== Homo sapiens G2/mitotic-specific cyclin-B2 (CCNB2) (entries 1 to 174 of 348) ==

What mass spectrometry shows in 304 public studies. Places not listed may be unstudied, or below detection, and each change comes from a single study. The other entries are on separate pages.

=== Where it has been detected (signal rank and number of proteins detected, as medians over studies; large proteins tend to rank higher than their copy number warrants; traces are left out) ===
* UM-UC-3 cells: #1000 of 5200 (1 study)
* HCT-15 cells: #1300 of 5400 (1 study)
* skeletal muscle fibers: #1400 of 3200 (1 study)
* HLE-B3 cells: #1700 of 4600 (1 study)
* SEM cells: #2400 of 8100 (1 study)
* prostate cancer cells: #2700 of 9600 (1 study)
* KM12L4a cells: #2200 of 5600 (1 study)
* OVCAR-8 cells: #2500 of 6600 (1 study)
* RC-K8 cells: #2800 of 7800 (1 study)
* T-ALL cells: #2800 of 7500 (1 study)
* K029A cells: #2700 of 6600 (1 study)
* CHME3 cells: #2000 of 3800 (1 study)
* LPS141 cells: #3100 of 8200 (1 study)
* H1299 cells: #3000 of 7500 (2 studies, 2500 to 3400)
* BLM cells: #3000 of 7700 (1 study)
* stem cell-derived cerebral organoids: #2600 of 5600 (1 study)
* 293T cells (Homo sapiens with Severe acute respiratory syndrome coronavirus 2): #3000 of 7600 (1 study)
* trophectoderm-like cells: #3200 of 8600 (1 study)
* induced pluripotent stem cells: #3100 of 7800 (11 studies, middle half 2900 to 4000)
* NCI-H2030 cells: #3100 of 7900 (1 study)
* HaCaT cells (Homo sapiens with Human alphaherpesvirus 1): #2700 of 5800 (1 study)
* 293T cells: #3100 of 7600 (1 study)
* OECM-1 cells: #2900 of 6700 (1 study)
* U1 cells (Homo sapiens with Human immunodeficiency virus 1): #2900 of 6400 (1 study)
* NCI-H1975 cells: #3200 of 7900 (1 study)
* MAST109 cells: #3400 of 8700 (1 study)
* MM.1S cells: #3300 of 8300 (1 study)
* osteosarcoma cells: #3100 of 7100 (1 study)
* SK-N-BE(2) cells (Homo sapiens with Human alphaherpesvirus 3): #2800 of 5600 (1 study)
* HL-60 cells: #2700 of 5400 (3 studies, 2500 to 4000)
* HAP1 cells: #3100 of 7100 (9 studies, middle half 2800 to 3300)
* bladder cancer cell lines: #2600 of 4900 (1 study)
* iPSC-derived midbrain progenitor cells: #3100 of 6700 (1 study)
* NALM-6 cells: #3400 of 8100 (1 study)
* cancer cell lines: #3300 of 7300 (1 study)
* LS180 cells: #4000 of 11000 (1 study)
* U937 cells: #3000 of 6100 (4 studies, 2900 to 3400)
* foreskin fibroblasts: #3700 of 9000 (1 study)
* H460 cells: #3200 of 6500 (1 study)
* Mast97 cells: #3700 of 8700 (1 study)
* K562 cells: #3200 of 6500 (18 studies, middle half 2900 to 3900)
* umbilical vein endothelial cells: #3200 of 6500 (1 study)
* NCI-H660 cells: #3800 of 9500 (1 study)
* Jurkat cells: #3400 of 7500 (9 studies, middle half 2900 to 3900)
* HaCaT cells: #3700 of 8400 (3 studies, 2300 to 4200)
* SK-MEL-2 cells: #3600 of 8000 (1 study)
* KM12SM cells: #3300 of 6700 (1 study)
* U2OS cells: #3500 of 7400 (9 studies, middle half 3200 to 3900)
* AC16 cells (Homo sapiens with Severe acute respiratory syndrome coronavirus 2): #2700 of 4400 (1 study)
* SW480 cells: #3600 of 7900 (5 studies, 3100 to 4300)
* A431 cells: #3600 of 8000 (2 studies, 3000 to 4300)
* lymphoma cell lines: #3900 of 9100 (1 study)
* SK-N-BE(2) cells: #3300 of 6600 (2 studies, 3000 to 3600)
* Calu-3 cells (Homo sapiens with Severe acute respiratory syndrome coronavirus 2): #3500 of 7400 (1 study)
* embryonic stem cells: #4000 of 9000 (3 studies, 2200 to 4200)
* cultured breast cell line: #3500 of 6900 (1 study)
* MV4-11 cells: #3500 of 7000 (4 studies, 2900 to 3800)
* Huh7 cells (Homo sapiens with Severe acute respiratory syndrome coronavirus 2): #3700 of 7600 (1 study)
* CD4+ T cells: #3700 of 7700 (1 study)
* Panc 10.05 cells: #3200 of 5500 (1 study)
* embryoid bodies: #3700 of 7200 (1 study)
* HEK293 Flp-In cells: #4000 of 8400 (1 study)
* KBM-7 cells: #3800 of 7500 (1 study)
* OCI-Ly1 cells: #3900 of 7900 (1 study)
* HCT116 cells: #4000 of 8100 (8 studies, middle half 3600 to 4800)
* BT-20 cells: #4000 of 8100 (1 study)
* giant cell tumor of bone cells: #3700 of 7000 (1 study)
* COR-L24 cells: #4100 of 8500 (1 study)
* 1321N1 cells: #4700 of 11000 (1 study)
* SK-MEL-147 cells: #4000 of 8000 (1 study)
* Panc-1 cells: #3700 of 6600 (5 studies, 3600 to 4700)
* NT2-D1 cells: #3200 of 4800 (1 study)
* GAMG cells: #3900 of 7400 (1 study)
* T-REx-293 cells: #3800 of 7100 (2 studies, 3100 to 4500)
* HEL cells: #3400 of 5500 (1 study)
* A549 cells (Homo sapiens with Simian adenovirus Y25 with Severe acute respiratory syndrome coronavirus 2): #3700 of 6400 (1 study)
* HEK293T cells: #3900 of 7100 (16 studies, middle half 3200 to 4200)
* A375 cells: #4200 of 8500 (2 studies, 3700 to 4800)
* SH-SY5Y cells: #4400 of 9000 (6 studies, 3700 to 5200)
* A673 cells: #3700 of 6300 (1 study)
* Flp-In 293 cells: #4100 of 7700 (1 study)
* neural stem cells: #4300 of 8400 (2 studies, 4200 to 4300)
* MOLT-4 cells: #3700 of 6100 (1 study)
* JJN-3 cells: #4300 of 8400 (1 study)
* OE33 cells: #3500 of 5500 (1 study)
* SUM159PT cells: #3700 of 6000 (4 studies, 3300 to 4000)
* ovarian clear cell carcinoma cells: #3700 of 6100 (1 study)
* KCNR cells: #4400 of 8700 (1 study)
* RKO cells: #4000 of 7000 (3 studies, 3600 to 4200)
* MIA PaCa-2 cells: #3900 of 6500 (4 studies, 3600 to 4200)
* THP-1 cells: #3700 of 6000 (7 studies, 1600 to 4400)
* HMC3 cells: #4300 of 8100 (2 studies, 4000 to 4700)
* cervical squamous cell carcinoma cells: #3800 of 6300 (1 study)
* SNU-C5 cells (Homo sapiens with Escherichia coli): #4600 of 9100 (1 study)
* neural progenitor cells: #4200 of 7500 (2 studies, 3600 to 4700)
* MDA-MB-231 cells: #4000 of 6600 (11 studies, middle half 3500 to 5000)
* T47D cells: #3700 of 5900 (3 studies, 2600 to 4200)
* HEK293 cells: #4100 of 7200 (24 studies, middle half 3700 to 4200)
* DU145 cells: #3800 of 6000 (1 study)
* Flp-In T-REx 293 cells: #4400 of 8300 (1 study)
* cultured cancer cells: #4500 of 8300 (1 study)
* fibroblasts: #4200 of 7500 (2 studies, 3600 to 4800)
* SW620 cells: #4200 of 7300 (2 studies, 3900 to 4500)
* SNU-C5 cells: #4400 of 8000 (1 study)
* CD8+ CAR-T cells: #4000 of 6400 (1 study)
* KM12 cells: #4100 of 6700 (1 study)
* LM2 cells: #4300 of 7400 (1 study)
* QBI-293 cells: #4200 of 7000 (1 study)
* A549 cells: #4300 of 7400 (10 studies, middle half 3800 to 4900)
* HT-1080 cells: #4600 of 8200 (3 studies, 640 to 5400)
* SaOS-2 cells: #4200 of 7000 (1 study)
* KM12C cells: #4200 of 6800 (1 study)
* LS1034 cells: #4500 of 7900 (1 study)
* HT-29 cells: #4700 of 8300 (4 studies, 3400 to 5200)
* MDA-MB-468 cells: #4800 of 8800 (2 studies, 4300 to 5300)
* DLD-1 cells: #5000 of 9300 (2 studies, 4500 to 5400)
* LNCaP cells: #4200 of 6700 (3 studies, 4000 to 4900)
* BE(2)-C cells: #4400 of 7400 (1 study)
* MCF-7 cells: #4400 of 7400 (8 studies, middle half 3900 to 5000)
* MDA-MB-231-LM2 cells: #3900 of 5600 (1 study)
* luminal progenitor cells: #4000 of 5800 (1 study)
* OV81.2 cells: #4400 of 7200 (1 study)
* SK-MEL-28 cells: #5500 of 11000 (1 study)
* GP2d cells: #4200 of 6200 (1 study)
* glioma stem cells: #4900 of 8500 (2 studies, 4300 to 5400)
* ML-2 cells: #4000 of 5800 (1 study)
* Huh7 cells: #4600 of 7600 (5 studies, 3400 to 5500)
* breast: #4100 of 5900 (1 study)
* MEG-01 cells: #4600 of 7400 (1 study)
* TEX cells: #4400 of 6800 (1 study)
* Caco-2 cells (Homo sapiens with Severe acute respiratory syndrome coronavirus 2): #4700 of 7400 (1 study)
* Caco-2 cells: #4600 of 7100 (2 studies, 4500 to 4600)
* prostate cancer organoids: #4600 of 7100 (1 study)
* KYSE-270 cells: #4900 of 8300 (1 study)
* AML cells: #4400 of 6600 (1 study)
* bone marrow mesenchymal stem cells: #4600 of 7100 (1 study)
* SW1990 cells: #4600 of 7000 (1 study)
* glioblastoma cells: #5100 of 8700 (2 studies, 4000 to 6300)
* Hep3B2.1-7 cells: #4500 of 6600 (1 study)
* PC-3 cells: #4900 of 7700 (2 studies, 4100 to 5600)
* OV231 cells: #4700 of 7200 (1 study)
* SNU-423 cells: #4500 of 6600 (1 study)
* fibroblasts (Homo sapiens with Murine respirovirus): #4800 of 7300 (1 study)
* LNCaP AI cells: #4600 of 6700 (1 study)
* LP-1 cells: #5100 of 8100 (1 study)
* Merkel cell carcinoma xenograft tumor (Homo sapiens with Mus musculus): #5800 of 11000 (1 study)
* HepG2 cells: #5100 of 8200 (5 studies, 3000 to 5800)
* SU.86.86 cells: #5000 of 7900 (1 study)
* placenta barrier model: #4800 of 7200 (1 study)
* osteoblasts: #4800 of 7100 (1 study)
* A549-hACE2 cells (Homo sapiens with Severe acute respiratory syndrome coronavirus 2): #4700 of 6700 (1 study)
* NCI-H929 cells: #5300 of 8500 (1 study)
* A2780 cells: #5000 of 7600 (2 studies, 4900 to 5100)
* OPM-2 cells: #5200 of 8100 (1 study)
* WM239A cells: #4900 of 7200 (1 study)
* IMR-90 cells: #5000 of 7500 (1 study)
* Huh7 cells (Homo sapiens with MERS coronavirus): #4800 of 6900 (1 study)
* MD55A3 cells: #5200 of 7700 (1 study)
* MEL202 R625G-DEG cells: #5300 of 7900 (1 study)
* U-87 MG cells: #5100 of 7400 (1 study)
* D283 Med cells: #6100 of 9600 (1 study)
* head and neck squamous cell carcinoma tumor: #6100 of 9200 (1 study)

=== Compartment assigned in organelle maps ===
* cytosol, including cytoskeleton: HCC827 cells, NCI-H322 cells, U251 cells

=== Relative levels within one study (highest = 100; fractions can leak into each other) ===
* HCC1954 cells 100, HCC70 cells 71, HCC1937 cells 71, HCC1569 cells 70, down to MCF7 cells 56
* induced pluripotent stem cells 100, embryoid bodies 64, foreskin fibroblasts 24
* embryonic stem cells 100, embryoid bodies 64, foreskin fibroblasts 54
* embryonic stem cells 100, embryoid bodies 65, foreskin fibroblasts 50
* COR-L24 cells 100, KYSE-270 cells 53, SU.86.86 cells 43, TT cells 23
* Jurkat cells 100, HEK293T cells 78, CAL-33 cells 60, SK-N-AS cells 39
* PH5CH hepatocytes 100, HuH-6 cells 77, Hep3B cells 72, HuH-1 cells 46, down to HepG2 cells 11
* K562 cells 100, A431 cells 95, LPS141 cells 86, NCI-H2030 cells 86, down to SK-MEL-147 cells 48
* Panc 10.05 cells 100, PANC-1 cells 70, MIA PaCa-2 cells 67, SW1990 cells 42, down to AsPC-1 cells 10
* PH5CM-LTb1 cells 100, PH5CH-LTm cells 97, PH5CH cells 69, Huh-6 cells 53, down to HepG2 cells 8
* K562 cells 100, MOLM-16 cells 56, NOMO-1 cells 43